Cfap251 (Cilia- and flagella-associated protein 251) in Mus musculus

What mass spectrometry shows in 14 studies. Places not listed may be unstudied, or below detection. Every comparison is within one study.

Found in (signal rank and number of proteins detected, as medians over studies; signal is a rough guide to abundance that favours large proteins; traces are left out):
sperm: #1300 of 4600 (2 studies, 1200 to 1500)
forebrain: #1700 of 7600 (1 study)
round spermatids: #2300 of 6100 (2 studies, 2200 to 2500)
neural stem cells: #1800 of 3100 (1 study)
testis: #2700 of 5500 (4 studies, 1100 to 3300)
lung: #4100 of 6600 (1 study)
brain: #7100 of 11000 (1 study)

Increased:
Lrrc58 siRNA B vs scramble siRNA — primary hepatocytes isolated from mouse liver, cultured — 1.3-fold (n=5)
zygotene vs leptotene spermatocytes — sorted male germ cells from mouse testis — quantified only in Zygotene (n=3)

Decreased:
low-pain neuromas vs uninjured intact nerves — sciatic nerve tissue of adult mice — 1.3-fold (n=6)
early pachytene vs zygotene spermatocytes — sorted male germ cells from mouse testis — 12-fold (n=3)